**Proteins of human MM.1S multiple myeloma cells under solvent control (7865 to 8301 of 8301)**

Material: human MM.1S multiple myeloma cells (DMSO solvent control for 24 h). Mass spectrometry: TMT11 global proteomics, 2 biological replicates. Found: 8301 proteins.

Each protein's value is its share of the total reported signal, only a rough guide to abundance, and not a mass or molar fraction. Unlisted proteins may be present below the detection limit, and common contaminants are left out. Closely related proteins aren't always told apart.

| Symbol | Amount (ppm) | Detected in |
| --- | --- | --- |
| FYN | 2.5 | 2/2 |
| MGRN1 | 2.5 | 2/2 |
| VCF1 | 2.5 | 2/2 |
| HERPUD2 | 2.5 | 2/2 |
| UBAC2 | 2.5 | 2/2 |
| DENND2D | 2.5 | 2/2 |
| SCRN1 | 2.5 | 2/2 |
| SOWAHD | 2.5 | 2/2 |
| ZSCAN29 | 2.5 | 2/2 |
| DNAJC30 | 2.5 | 2/2 |
| UNKL | 2.5 | 2/2 |
| WDR47 | 2.5 | 2/2 |
| CES2 | 2.4 | 1/2 |
| LACC1 | 2.4 | 2/2 |
| MID2 | 2.4 | 2/2 |
| LAMP3 | 2.4 | 2/2 |
| A6NM71 | 2.4 | 2/2 |
| PPP1R16A | 2.4 | 2/2 |
| ZNF768 | 2.4 | 1/2 |
| WDR90 | 2.4 | 2/2 |
| RTL8C/RTL8A/RTL8B | 2.4 | 2/2 |
| EFEMP1 | 2.4 | 1/2 |
| MARK1 | 2.4 | 1/2 |
| SPATA2L | 2.4 | 2/2 |
| RPGR | 2.4 | 2/2 |
| ASAP2 | 2.4 | 2/2 |
| DGKD | 2.4 | 2/2 |
| FBXW7 | 2.4 | 2/2 |
| LIMD2 | 2.4 | 2/2 |
| TYMP | 2.4 | 2/2 |
| TRIM3 | 2.4 | 2/2 |
| ADCK5 | 2.4 | 1/2 |
| KLHL5 | 2.4 | 2/2 |
| PPP2R5B | 2.4 | 2/2 |
| C2orf68 | 2.4 | 2/2 |
| SMPDL3B | 2.4 | 2/2 |
| MPC1 | 2.4 | 1/2 |
| GTPBP2 | 2.4 | 2/2 |
| ZBTB3 | 2.3 | 2/2 |
| FN3K | 2.3 | 1/2 |
| ZFPM1 | 2.3 | 2/2 |
| MFSD5 | 2.3 | 2/2 |
| RWDD2A | 2.3 | 1/2 |
| TCAIM | 2.3 | 2/2 |
| EID1 | 2.3 | 2/2 |
| HERC3 | 2.3 | 1/2 |
| KIAA0753 | 2.3 | 2/2 |
| VMA12 | 2.3 | 2/2 |
| C1orf53 | 2.3 | 1/2 |
| TREML2 | 2.3 | 1/2 |
| GUCD1 | 2.3 | 2/2 |
| ABHD6 | 2.3 | 2/2 |
| CDK10 | 2.3 | 2/2 |
| FAM135A | 2.3 | 2/2 |
| HEMK1 | 2.2 | 2/2 |
| PIK3R3 | 2.2 | 1/2 |
| JPH1 | 2.2 | 2/2 |
| BBC3 | 2.2 | 2/2 |
| RNF135 | 2.2 | 2/2 |
| GZF1 | 2.2 | 2/2 |
| MAP3K21 | 2.2 | 2/2 |
| MEGF9 | 2.2 | 1/2 |
| POLR3G | 2.2 | 2/2 |
| SLC25A32 | 2.2 | 2/2 |
| ZDHHC18 | 2.2 | 2/2 |
| CASD1 | 2.2 | 2/2 |
| TNFRSF14 | 2.2 | 1/2 |
| GPRC5D | 2.2 | 2/2 |
| NUDT22 | 2.2 | 2/2 |
| DHRS2 | 2.2 | 2/2 |
| MXRA7 | 2.2 | 2/2 |
| JUNB | 2.1 | 1/2 |
| ZNF398 | 2.1 | 1/2 |
| TRPC4AP | 2.1 | 2/2 |
| ERF | 2.1 | 2/2 |
| CEP164 | 2.1 | 2/2 |
| PCBP3 | 2.1 | 2/2 |
| ACAD10 | 2.1 | 2/2 |
| KLHL20 | 2.1 | 2/2 |
| P2RY10 | 2.1 | 1/2 |
| PRIMPOL | 2.1 | 2/2 |
| GARRE1 | 2.1 | 2/2 |
| FZD7/FZD2 | 2.1 | 1/2 |
| RASAL2 | 2.1 | 2/2 |
| SEC16B | 2.1 | 1/2 |
| MT-ATP8 | 2.1 | 1/2 |
| PACRGL | 2.1 | 2/2 |
| DNASE1L1 | 2.1 | 2/2 |
| FEM1C | 2.1 | 2/2 |
| CHST11 | 2.1 | 2/2 |
| PLAGL2 | 2.1 | 2/2 |
| ACOT11 | 2.1 | 2/2 |
| CCDC39 | 2.1 | 1/2 |
| RFX3 | 2.1 | 2/2 |
| PTCH1 | 2.1 | 2/2 |
| ANKRD11 | 2.1 | 2/2 |
| FGGY | 2.1 | 2/2 |
| SPIN3 | 2.1 | 2/2 |
| KLHL24 | 2.1 | 2/2 |
| RNF6 | 2 | 2/2 |
| RSPRY1 | 2 | 2/2 |
| TRAK2 | 2 | 2/2 |
| HLA-F | 2 | 2/2 |
| THAP1 | 2 | 2/2 |
| NEK8 | 2 | 2/2 |
| RNF13 | 2 | 2/2 |
| SLC20A2 | 2 | 1/2 |
| GMPR | 2 | 2/2 |
| ZNF324 | 2 | 2/2 |
| DHRSX | 2 | 2/2 |
| RIT1 | 2 | 1/2 |
| PHACTR1 | 2 | 2/2 |
| MYORG | 2 | 1/2 |
| ARHGEF26 | 2 | 1/2 |
| SART3 | 2 | 2/2 |
| TRMO | 2 | 2/2 |
| MAP3K3 | 2 | 1/2 |
| PAAT | 2 | 2/2 |
| FANCF | 2 | 1/2 |
| GNAZ | 1.9 | 2/2 |
| SLC35B3 | 1.9 | 1/2 |
| TRIP6 | 1.9 | 2/2 |
| SEMA7A | 1.9 | 1/2 |
| ZMYM6 | 1.9 | 2/2 |
| PDCD1 | 1.9 | 2/2 |
| KDM7A | 1.9 | 2/2 |
| PTPRM | 1.9 | 2/2 |
| MAPKBP1 | 1.9 | 2/2 |
| UBE3D | 1.9 | 2/2 |
| MICAL2 | 1.9 | 2/2 |
| CXCR4 | 1.9 | 1/2 |
| RMDN2 | 1.9 | 2/2 |
| CLCN5 | 1.9 | 2/2 |
| QSOX1 | 1.9 | 1/2 |
| TENT4A | 1.8 | 1/2 |
| ZNF684/ZNF382/ZNF182 | 1.8 | 2/2 |
| ERVK3-1 | 1.8 | 2/2 |
| ZNF776 | 1.8 | 2/2 |
| EPSTI1 | 1.8 | 2/2 |
| LIPT1 | 1.8 | 2/2 |
| ACTB | 1.8 | 2/2 |
| TECPR2 | 1.8 | 1/2 |
| DEF8 | 1.8 | 1/2 |
| ARLN | 1.8 | 2/2 |
| PAG1 | 1.8 | 2/2 |
| NIPA2 | 1.8 | 2/2 |
| DMTF1 | 1.8 | 1/2 |
| PER1 | 1.8 | 2/2 |
| STK35 | 1.8 | 1/2 |
| MXD4 | 1.8 | 2/2 |
| MAP1LC3B/MAP1LC3B2/MAP1LC3A | 1.8 | 2/2 |
| MIB2 | 1.8 | 2/2 |
| ATF6 | 1.8 | 2/2 |
| SMUG1 | 1.8 | 2/2 |
| CMTM6 | 1.8 | 2/2 |
| FN1 | 1.7 | 2/2 |
| SOS2 | 1.7 | 1/2 |
| DNM3 | 1.7 | 2/2 |
| APOBEC3H | 1.7 | 2/2 |
| SP140L | 1.7 | 2/2 |
| SIGMAR1 | 1.7 | 2/2 |
| MOXD1 | 1.7 | 2/2 |
| PEX26 | 1.7 | 2/2 |
| C2orf42 | 1.7 | 1/2 |
| GRAMD4 | 1.7 | 2/2 |
| SLC38A7 | 1.7 | 2/2 |
| HLA-DMB | 1.7 | 2/2 |
| SLC25A26 | 1.7 | 2/2 |
| RNF11 | 1.7 | 2/2 |
| KBTBD6/KBTBD7 | 1.7 | 2/2 |
| SESTD1 | 1.7 | 1/2 |
| ETFBKMT | 1.7 | 2/2 |
| CA5B | 1.6 | 1/2 |
| SPOPL | 1.6 | 1/2 |
| OTUD3 | 1.6 | 2/2 |
| ABHD5 | 1.6 | 2/2 |
| RNLS | 1.6 | 1/2 |
| IPP | 1.6 | 2/2 |
| DUS4L | 1.6 | 2/2 |
| AXIN1 | 1.6 | 1/2 |
| SVBP | 1.6 | 1/2 |
| GAA | 1.6 | 2/2 |
| TM7SF2 | 1.6 | 2/2 |
| POLR3GL | 1.6 | 2/2 |
| PORCN | 1.6 | 1/2 |
| SERPINE2 | 1.6 | 2/2 |
| ACAD11 | 1.6 | 1/2 |
| CYP2J2 | 1.6 | 2/2 |
| TCTN3 | 1.6 | 2/2 |
| FAM219B | 1.6 | 2/2 |
| PMS2CL | 1.6 | 1/2 |
| SLC2A8 | 1.5 | 2/2 |
| FDXACB1 | 1.5 | 1/2 |
| ZNF92 | 1.5 | 1/2 |
| CRACD | 1.5 | 2/2 |
| MAN1C1 | 1.5 | 2/2 |
| VOPP1 | 1.5 | 2/2 |
| CRCP | 1.5 | 2/2 |
| C16orf86 | 1.5 | 1/2 |
| MBNL3 | 1.5 | 1/2 |
| FMNL3 | 1.5 | 2/2 |
| MCM9 | 1.5 | 1/2 |
| RNF111 | 1.5 | 1/2 |
| CCHCR1 | 1.5 | 2/2 |
| CR2 | 1.5 | 2/2 |
| TRIQK | 1.5 | 2/2 |
| CREB3L2 | 1.5 | 1/2 |
| KCTD6 | 1.4 | 2/2 |
| RAB31 | 1.4 | 1/2 |
| TUBD1 | 1.4 | 2/2 |
| MTSS1 | 1.4 | 2/2 |
| PCED1B | 1.4 | 2/2 |
| FURIN | 1.4 | 1/2 |
| PLEKHJ1 | 1.4 | 1/2 |
| APOL1 | 1.4 | 2/2 |
| CTDSP1/CTDSPL | 1.4 | 2/2 |
| KDM5B | 1.4 | 1/2 |
| ATG14 | 1.4 | 1/2 |
| C22orf39 | 1.4 | 2/2 |
| KLF6 | 1.4 | 2/2 |
| CLSTN1 | 1.4 | 1/2 |
| ZNF267 | 1.4 | 2/2 |
| KLHL15 | 1.4 | 2/2 |
| CCDC15 | 1.4 | 2/2 |
| SIPA1L3 | 1.4 | 1/2 |
| FBXL19 | 1.4 | 2/2 |
| SNAPC2 | 1.3 | 2/2 |
| IFT56 | 1.3 | 2/2 |
| DUSP6 | 1.3 | 2/2 |
| PLSCR3 | 1.3 | 2/2 |
| JOSD2 | 1.3 | 2/2 |
| TBC1D2 | 1.3 | 2/2 |
| POTEI | 1.3 | 1/2 |
| GPATCH3 | 1.3 | 1/2 |
| CHN1 | 1.3 | 2/2 |
| IL1RAP | 1.3 | 2/2 |
| MT-CO1 | 1.3 | 2/2 |
| ZNF395 | 1.3 | 2/2 |
| D2HGDH | 1.3 | 2/2 |
| BRCA2 | 1.3 | 1/2 |
| RRAGB | 1.3 | 2/2 |
| CAPS | 1.3 | 1/2 |
| MCM10 | 1.3 | 1/2 |
| ACVR2A | 1.3 | 1/2 |
| ZNF410 | 1.3 | 2/2 |
| FBXO44 | 1.3 | 2/2 |
| MITF | 1.3 | 1/2 |
| PDZK1 | 1.2 | 1/2 |
| ZNF771 | 1.2 | 2/2 |
| PROSER3 | 1.2 | 2/2 |
| CCND3 | 1.2 | 2/2 |
| FAM53C | 1.2 | 2/2 |
| ADPRM | 1.2 | 1/2 |
| SIAH1 | 1.2 | 2/2 |
| DCLRE1A | 1.2 | 2/2 |
| RAB36 | 1.2 | 2/2 |
| MARVELD3 | 1.2 | 2/2 |
| CEP295 | 1.2 | 1/2 |
| TTC31 | 1.2 | 1/2 |
| ATP6V1G2 | 1.2 | 2/2 |
| DTWD1 | 1.2 | 1/2 |
| ZFP36L1 | 1.2 | 2/2 |
| EFCAB14 | 1.2 | 1/2 |
| IFT22 | 1.2 | 1/2 |
| WWTR1 | 1.2 | 1/2 |
| RGN | 1.2 | 1/2 |
| RBM18 | 1.2 | 2/2 |
| CROCC2 | 1.2 | 1/2 |
| N4BP2L1 | 1.2 | 2/2 |
| MFSD1 | 1.2 | 1/2 |
| WDR83OS | 1.2 | 2/2 |
| MFNG | 1.2 | 1/2 |
| ZIK1/ZNF792/ZNF773/… | 1.2 | 2/2 |
| TET2 | 1.2 | 1/2 |
| MFSD8 | 1.2 | 1/2 |
| TCP11L2 | 1.1 | 1/2 |
| HAVCR2 | 1.1 | 2/2 |
| MICA | 1.1 | 2/2 |
| TMEM238 | 1.1 | 2/2 |
| ANKRA2 | 1.1 | 2/2 |
| KLHL9 | 1.1 | 1/2 |
| CCSAP | 1.1 | 1/2 |
| SLC35B1 | 1.1 | 1/2 |
| PLEKHB1 | 1.1 | 1/2 |
| RALGPS1 | 1.1 | 2/2 |
| ZNF250 | 1.1 | 1/2 |
| SLF2 | 1 | 1/2 |
| WDFY3 | 1 | 2/2 |
| SCNN1G | 1 | 2/2 |
| FOXM1 | 1 | 2/2 |
| CSF2RB | 1 | 1/2 |
| AKIP1 | 1 | 2/2 |
| STAT5A | 0.98 | 2/2 |
| MAST4 | 0.97 | 2/2 |
| KAT6B | 0.96 | 1/2 |
| FAM110A | 0.96 | 2/2 |
| LAMA5 | 0.96 | 2/2 |
| ASXL1 | 0.95 | 1/2 |
| LSM10 | 0.95 | 2/2 |
| MIIP | 0.95 | 2/2 |
| RAD52 | 0.94 | 1/2 |
| ZNF777 | 0.94 | 2/2 |
| ZNF688 | 0.94 | 2/2 |
| PLD2 | 0.94 | 1/2 |
| PACSIN3 | 0.93 | 2/2 |
| ATG10 | 0.92 | 1/2 |
| PPIC | 0.92 | 2/2 |
| GRB14 | 0.9 | 1/2 |
| KLHL8 | 0.9 | 2/2 |
| PATZ1 | 0.89 | 1/2 |
| MSANTD2 | 0.89 | 1/2 |
| CPEB3 | 0.89 | 2/2 |
| ZDHHC21 | 0.88 | 1/2 |
| ZNF33A | 0.88 | 1/2 |
| ZNF747 | 0.87 | 1/2 |
| GALNT14 | 0.84 | 1/2 |
| SNX13 | 0.83 | 1/2 |
| CEP170B | 0.82 | 1/2 |
| MIEF2 | 0.82 | 2/2 |
| CHMP4C | 0.81 | 1/2 |
| EPB41L3 | 0.8 | 1/2 |
| TMEM38B | 0.8 | 2/2 |
| NXPE3 | 0.79 | 2/2 |
| DPH3 | 0.79 | 2/2 |
| HSP90AA2P | 0.77 | 1/2 |
| PIGM | 0.77 | 2/2 |
| PRXL2B | 0.77 | 1/2 |
| GPATCH2L | 0.76 | 1/2 |
| TRMT10B | 0.74 | 2/2 |
| ADGRA3 | 0.74 | 2/2 |
| PGAP6 | 0.74 | 1/2 |
| GPD1 | 0.73 | 1/2 |
| CPEB2 | 0.71 | 1/2 |
| ZC3HAV1L | 0.71 | 1/2 |
| ZSCAN31 | 0.71 | 2/2 |
| PPP1R9A | 0.69 | 2/2 |
| TMEM231 | 0.69 | 2/2 |
| FBXO33 | 0.68 | 2/2 |
| METTL25B | 0.67 | 2/2 |
| PRICKLE3 | 0.67 | 2/2 |
| ANKRD33B | 0.67 | 1/2 |
| GFI1 | 0.66 | 1/2 |
| SIX4 | 0.65 | 1/2 |
| ZSWIM9 | 0.65 | 2/2 |
| PHOSPHO2 | 0.64 | 2/2 |
| GFOD2 | 0.64 | 2/2 |
| FUT11 | 0.63 | 1/2 |
| JRKL | 0.63 | 1/2 |
| SPIN2B/SPIN2A | 0.63 | 2/2 |
| C9orf72 | 0.62 | 1/2 |
| GGCX | 0.61 | 1/2 |
| MISP3 | 0.6 | 1/2 |
| MAN2A2 | 0.59 | 1/2 |
| DVL1/DVL1P1 | 0.59 | 1/2 |
| FASTK | 0.58 | 2/2 |
| MAPKAPK5 | 0.57 | 1/2 |
| SIMC1 | 0.57 | 2/2 |
| ARMCX5 | 0.57 | 2/2 |
| SLC6A6 | 0.56 | 1/2 |
| HIVEP3 | 0.55 | 1/2 |
| SLC25A23 | 0.55 | 1/2 |
| TESPA1 | 0.55 | 1/2 |
| ZNF784/GALNT13 | 0.54 | 1/2 |
| XRCC3 | 0.54 | 1/2 |
| PODXL2 | 0.54 | 1/2 |
| CBS | 0.54 | 1/2 |
| MBTPS1 | 0.54 | 1/2 |
| VANGL1 | 0.53 | 1/2 |
| CTTNBP2 | 0.53 | 1/2 |
| ZDHHC20 | 0.53 | 1/2 |
| SLC6A9 | 0.53 | 1/2 |
| LGALS9 | 0.52 | 1/2 |
| USP40 | 0.52 | 1/2 |
| RASSF8 | 0.5 | 1/2 |
| KDM4D | 0.5 | 2/2 |
| IFRD1 | 0.5 | 1/2 |
| HNRNPA1L2 | 0.5 | 1/2 |
| ZNF655 | 0.49 | 1/2 |
| TMPPE | 0.49 | 2/2 |
| MAP3K11 | 0.48 | 2/2 |
| SWT1 | 0.47 | 2/2 |
| DEPDC1 | 0.46 | 1/2 |
| BBS4 | 0.45 | 1/2 |
| Q9UF83 | 0.44 | 2/2 |
| UBA52 | 0.44 | 2/2 |
| TRIM34 | 0.44 | 1/2 |
| PTPN4 | 0.44 | 2/2 |
| TIRAP | 0.43 | 2/2 |
| EXT1 | 0.43 | 1/2 |
| TLR3 | 0.43 | 1/2 |
| ZRANB1 | 0.42 | 1/2 |
| DOLK | 0.41 | 1/2 |
| IRF6 | 0.41 | 1/2 |
| YIPF6 | 0.4 | 1/2 |
| KPTN | 0.4 | 1/2 |
| PPRC1 | 0.4 | 1/2 |
| DIXDC1 | 0.39 | 1/2 |
| ZNF562/ZNF561 | 0.39 | 1/2 |
| ZSCAN20 | 0.38 | 2/2 |
| TMEM143 | 0.38 | 1/2 |
| SLC25A33 | 0.36 | 1/2 |
| ZNF518A | 0.35 | 1/2 |
| TADA2A | 0.35 | 1/2 |
| PRDM11 | 0.35 | 1/2 |
| PIGN | 0.34 | 1/2 |
| MCF2L2 | 0.34 | 1/2 |
| PTPN13 | 0.33 | 2/2 |
| KATNIP | 0.33 | 1/2 |
| ARHGEF38 | 0.33 | 1/2 |
| C5orf63 | 0.32 | 1/2 |
| PITPNM2 | 0.3 | 2/2 |
| AKAP5 | 0.3 | 2/2 |
| SPARC | 0.3 | 1/2 |
| IP6K2 | 0.29 | 1/2 |
| CTNND1 | 0.29 | 1/2 |
| CCSER1 | 0.28 | 1/2 |
| COL1A1 | 0.28 | 1/2 |
| TMEM134 | 0.27 | 1/2 |
| FKTN | 0.27 | 1/2 |
| CDKN1A | 0.25 | 1/2 |
| LAMC1 | 0.24 | 1/2 |
| BTN2A2 | 0.24 | 1/2 |
| FAM50B | 0.23 | 2/2 |
| FGD2 | 0.23 | 1/2 |
| FIGN | 0.23 | 1/2 |
| SOCS2 | 0.22 | 1/2 |
| DERL3 | 0.22 | 2/2 |
| PPP1R13B | 0.21 | 2/2 |
| DPF1 | 0.17 | 1/2 |
| NOTCH3 | 0.17 | 1/2 |
| ITPKC | 0.15 | 1/2 |
| ASB2 | 0.13 | 1/2 |
| SMAD7 | 0.12 | 1/2 |
| KMT5A | 0.12 | 2/2 |
| LZTS2 | 0.04 | 1/2 |
| SCN9A | 0.03 | 1/2 |
| PIGG | 0.024 | 1/2 |